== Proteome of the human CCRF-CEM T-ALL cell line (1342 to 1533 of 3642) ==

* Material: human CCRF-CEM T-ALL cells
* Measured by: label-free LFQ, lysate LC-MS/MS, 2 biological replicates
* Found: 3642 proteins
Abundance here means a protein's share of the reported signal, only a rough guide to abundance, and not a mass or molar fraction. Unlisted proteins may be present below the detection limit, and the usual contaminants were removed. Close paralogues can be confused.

{"gene": "BIN2", "abundance (ppm)": 71}
{"gene": "ITGA4", "abundance (ppm)": 71}
{"gene": "KPNA3", "abundance (ppm)": 71}
{"gene": "TIMM44", "abundance (ppm)": 71}
{"gene": "CD81", "abundance (ppm)": 70}
{"gene": "KPNA1", "abundance (ppm)": 70}
{"gene": "PPP2R5D", "abundance (ppm)": 70}
{"gene": "PAFAH1B2", "abundance (ppm)": 70}
{"gene": "NIPSNAP1", "abundance (ppm)": 70}
{"gene": "SNX2", "abundance (ppm)": 70}
{"gene": "TUBG1/TUBG2", "abundance (ppm)": 70}
{"gene": "SAMM50", "abundance (ppm)": 70}
{"gene": "HMGN1", "abundance (ppm)": 70}
{"gene": "GORASP2", "abundance (ppm)": 70}
{"gene": "PMPCB", "abundance (ppm)": 70}
{"gene": "HINT2", "abundance (ppm)": 70}
{"gene": "ADRM1", "abundance (ppm)": 70}
{"gene": "GNG2", "abundance (ppm)": 69}
{"gene": "STT3A", "abundance (ppm)": 69}
{"gene": "CD3D", "abundance (ppm)": 69}
{"gene": "PSMD9", "abundance (ppm)": 69}
{"gene": "YLPM1", "abundance (ppm)": 69}
{"gene": "DHX30", "abundance (ppm)": 69}
{"gene": "BTF3L4", "abundance (ppm)": 69}
{"gene": "FLII", "abundance (ppm)": 69}
{"gene": "UBE2V2", "abundance (ppm)": 69}
{"gene": "COPG2/PIGB", "abundance (ppm)": 69}
{"gene": "RPIA", "abundance (ppm)": 69}
{"gene": "APMAP", "abundance (ppm)": 68}
{"gene": "NDRG3", "abundance (ppm)": 68}
{"gene": "RBM10", "abundance (ppm)": 68}
{"gene": "B2M", "abundance (ppm)": 68}
{"gene": "PHPT1", "abundance (ppm)": 68}
{"gene": "GSTK1", "abundance (ppm)": 68}
{"gene": "LSM8", "abundance (ppm)": 68}
{"gene": "WDR3", "abundance (ppm)": 68}
{"gene": "KIFC1", "abundance (ppm)": 68}
{"gene": "CPSF2", "abundance (ppm)": 68}
{"gene": "TXNDC12", "abundance (ppm)": 68}
{"gene": "EXOSC10", "abundance (ppm)": 67}
{"gene": "RNF20", "abundance (ppm)": 67}
{"gene": "GALK1", "abundance (ppm)": 67}
{"gene": "BCAS2", "abundance (ppm)": 67}
{"gene": "PTP4A2", "abundance (ppm)": 67}
{"gene": "EIF2AK2", "abundance (ppm)": 67}
{"gene": "NDUFB10", "abundance (ppm)": 67}
{"gene": "HSPA14", "abundance (ppm)": 67}
{"gene": "CIRBP", "abundance (ppm)": 66}
{"gene": "CZIB", "abundance (ppm)": 66}
{"gene": "SNX5", "abundance (ppm)": 66}
{"gene": "TSNAX", "abundance (ppm)": 66}
{"gene": "PRKRA", "abundance (ppm)": 66}
{"gene": "MOV10", "abundance (ppm)": 66}
{"gene": "THYN1", "abundance (ppm)": 66}
{"gene": "SRP54", "abundance (ppm)": 66}
{"gene": "PGRMC1", "abundance (ppm)": 66}
{"gene": "TCOF1", "abundance (ppm)": 65}
{"gene": "MRPS22", "abundance (ppm)": 65}
{"gene": "CHMP4B", "abundance (ppm)": 65}
{"gene": "ILKAP", "abundance (ppm)": 65}
{"gene": "TIMM13", "abundance (ppm)": 65}
{"gene": "MAPK14", "abundance (ppm)": 65}
{"gene": "SMIM24", "abundance (ppm)": 65}
{"gene": "ACAP1", "abundance (ppm)": 65}
{"gene": "SSR4", "abundance (ppm)": 65}
{"gene": "EBNA1BP2", "abundance (ppm)": 65}
{"gene": "SDF2L1", "abundance (ppm)": 65}
{"gene": "LGALS9/LGALS9B/LGALS9C", "abundance (ppm)": 64}
{"gene": "NUDT1", "abundance (ppm)": 64}
{"gene": "DNAJC2", "abundance (ppm)": 64}
{"gene": "DCXR", "abundance (ppm)": 64}
{"gene": "HK2/HK3/HKDC1", "abundance (ppm)": 64}
{"gene": "DIABLO", "abundance (ppm)": 64}
{"gene": "GTF2F2", "abundance (ppm)": 64}
{"gene": "PRPS1", "abundance (ppm)": 64}
{"gene": "STAT5A", "abundance (ppm)": 64}
{"gene": "ISG15", "abundance (ppm)": 64}
{"gene": "STAU2", "abundance (ppm)": 63}
{"gene": "PPT1", "abundance (ppm)": 63}
{"gene": "PPAT", "abundance (ppm)": 63}
{"gene": "MTHFD2", "abundance (ppm)": 63}
{"gene": "NOSIP", "abundance (ppm)": 63}
{"gene": "ENO2", "abundance (ppm)": 63}
{"gene": "NUP160", "abundance (ppm)": 63}
{"gene": "DIS3", "abundance (ppm)": 63}
{"gene": "QDPR", "abundance (ppm)": 63}
{"gene": "AP2M1", "abundance (ppm)": 63}
{"gene": "HM13", "abundance (ppm)": 63}
{"gene": "CLUH/PCDHAC2", "abundance (ppm)": 63}
{"gene": "MESD", "abundance (ppm)": 63}
{"gene": "ABHD10", "abundance (ppm)": 63}
{"gene": "FTSJ3", "abundance (ppm)": 62}
{"gene": "SMARCAD1", "abundance (ppm)": 62}
{"gene": "SRPRB", "abundance (ppm)": 62}
{"gene": "TES", "abundance (ppm)": 62}
{"gene": "UFC1", "abundance (ppm)": 62}
{"gene": "TM9SF4", "abundance (ppm)": 62}
{"gene": "RNF114", "abundance (ppm)": 62}
{"gene": "SDHB", "abundance (ppm)": 62}
{"gene": "SRRM1", "abundance (ppm)": 62}
{"gene": "PRPF3", "abundance (ppm)": 61}
{"gene": "MRI1", "abundance (ppm)": 61}
{"gene": "GATD3", "abundance (ppm)": 61}
{"gene": "GCHFR", "abundance (ppm)": 61}
{"gene": "HMOX2", "abundance (ppm)": 61}
{"gene": "PCK2/PCK1", "abundance (ppm)": 61}
{"gene": "MFAP1", "abundance (ppm)": 61}
{"gene": "LMAN2", "abundance (ppm)": 61}
{"gene": "PSMG2", "abundance (ppm)": 61}
{"gene": "LYPLA1", "abundance (ppm)": 61}
{"gene": "INTS3", "abundance (ppm)": 61}
{"gene": "ESYT2", "abundance (ppm)": 61}
{"gene": "USP9X/USP9Y", "abundance (ppm)": 61}
{"gene": "WBP11", "abundance (ppm)": 61}
{"gene": "CAPNS1/CAPNS2", "abundance (ppm)": 60}
{"gene": "NDUFA4", "abundance (ppm)": 60}
{"gene": "SEC61A1/SEC61A2", "abundance (ppm)": 60}
{"gene": "MCCC2", "abundance (ppm)": 60}
{"gene": "TICAM2/TMED7", "abundance (ppm)": 60}
{"gene": "DFFA", "abundance (ppm)": 60}
{"gene": "GMDS", "abundance (ppm)": 60}
{"gene": "CPSF1", "abundance (ppm)": 60}
{"gene": "GRAP2", "abundance (ppm)": 59}
{"gene": "PTPRCAP", "abundance (ppm)": 59}
{"gene": "GCDH", "abundance (ppm)": 59}
{"gene": "HMGN2/HMGN3", "abundance (ppm)": 59}
{"gene": "CCDC124", "abundance (ppm)": 59}
{"gene": "DNPEP", "abundance (ppm)": 59}
{"gene": "ATP5MK", "abundance (ppm)": 59}
{"gene": "PSMB9", "abundance (ppm)": 59}
{"gene": "CENPV", "abundance (ppm)": 59}
{"gene": "RBM26", "abundance (ppm)": 59}
{"gene": "RANBP3", "abundance (ppm)": 59}
{"gene": "TMED9", "abundance (ppm)": 59}
{"gene": "PRKACB", "abundance (ppm)": 58}
{"gene": "RPS6KA3/RPS6KA6/MAST3/…", "abundance (ppm)": 58}
{"gene": "NIFK", "abundance (ppm)": 58}
{"gene": "ARHGAP1", "abundance (ppm)": 58}
{"gene": "PQBP1", "abundance (ppm)": 58}
{"gene": "PTPN11", "abundance (ppm)": 58}
{"gene": "UQCRB", "abundance (ppm)": 58}
{"gene": "AP1M1", "abundance (ppm)": 58}
{"gene": "ACAD9", "abundance (ppm)": 58}
{"gene": "DBI", "abundance (ppm)": 58}
{"gene": "NOC2L", "abundance (ppm)": 58}
{"gene": "ACAA1", "abundance (ppm)": 58}
{"gene": "PPM1B", "abundance (ppm)": 58}
{"gene": "TSR1", "abundance (ppm)": 58}
{"gene": "UBE2L6", "abundance (ppm)": 58}
{"gene": "TIPRL", "abundance (ppm)": 57}
{"gene": "GGCT", "abundance (ppm)": 57}
{"gene": "CELF1", "abundance (ppm)": 57}
{"gene": "UNC45A", "abundance (ppm)": 57}
{"gene": "P4HA1", "abundance (ppm)": 57}
{"gene": "COQ6", "abundance (ppm)": 57}
{"gene": "ARF6", "abundance (ppm)": 57}
{"gene": "PPP4R2", "abundance (ppm)": 56}
{"gene": "CIAO1", "abundance (ppm)": 56}
{"gene": "TOMM34", "abundance (ppm)": 56}
{"gene": "ADD1", "abundance (ppm)": 56}
{"gene": "LPXN", "abundance (ppm)": 56}
{"gene": "COPS5", "abundance (ppm)": 56}
{"gene": "SLC2A1", "abundance (ppm)": 56}
{"gene": "APBB1IP", "abundance (ppm)": 56}
{"gene": "ERAP2", "abundance (ppm)": 56}
{"gene": "GRK2", "abundance (ppm)": 56}
{"gene": "AAMP", "abundance (ppm)": 56}
{"gene": "NCLN", "abundance (ppm)": 56}
{"gene": "ARPC1A", "abundance (ppm)": 56}
{"gene": "TM9SF2", "abundance (ppm)": 55}
{"gene": "NUP214", "abundance (ppm)": 55}
{"gene": "PSMD5", "abundance (ppm)": 55}
{"gene": "KIF15", "abundance (ppm)": 55}
{"gene": "OSBPL8", "abundance (ppm)": 55}
{"gene": "EIF2B3", "abundance (ppm)": 55}
{"gene": "RTF2", "abundance (ppm)": 55}
{"gene": "LSS", "abundance (ppm)": 55}
{"gene": "EXOSC7", "abundance (ppm)": 55}
{"gene": "NOL6", "abundance (ppm)": 55}
{"gene": "WAS", "abundance (ppm)": 54}
{"gene": "IPO9", "abundance (ppm)": 54}
{"gene": "PPP1R8", "abundance (ppm)": 54}
{"gene": "RIF1", "abundance (ppm)": 54}
{"gene": "LRBA", "abundance (ppm)": 54}
{"gene": "KRI1", "abundance (ppm)": 54}
{"gene": "HYPK", "abundance (ppm)": 54}
{"gene": "FKBP8", "abundance (ppm)": 53}
{"gene": "CSTF2T", "abundance (ppm)": 53}
{"gene": "NEDD4", "abundance (ppm)": 53}
{"gene": "ABHD14B", "abundance (ppm)": 53}
{"gene": "NDRG1", "abundance (ppm)": 53}
{"gene": "VBP1", "abundance (ppm)": 53}